**NIP1-2 (Aquaporin NIP1-2) in Arabidopsis thaliana**

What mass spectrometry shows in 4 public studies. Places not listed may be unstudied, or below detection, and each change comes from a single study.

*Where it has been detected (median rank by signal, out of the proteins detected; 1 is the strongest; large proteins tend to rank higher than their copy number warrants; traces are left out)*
seed  no. 2800 of 7800 (1 study)

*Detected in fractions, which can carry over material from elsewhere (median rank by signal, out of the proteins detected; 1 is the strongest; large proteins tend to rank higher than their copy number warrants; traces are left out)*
cultured cells, clathrin-coated vesicles  no. 510 of 3400 (1 study)
seed, polysomes  no. 1700 of 6400 (1 study)

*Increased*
seeds of Arabidopsis thaliana accession Cvi-0 vs seeds of Arabidopsis thaliana accession Col-0 | Cvi-0 vs Col-0, imbibed seeds, monosomal fraction | 4.3× (n=3)

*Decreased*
leaves of mature rosette of Arabidopsis thaliana | ciaf1-1 mutant vs wild type Col-0 | 1.5× (n=2)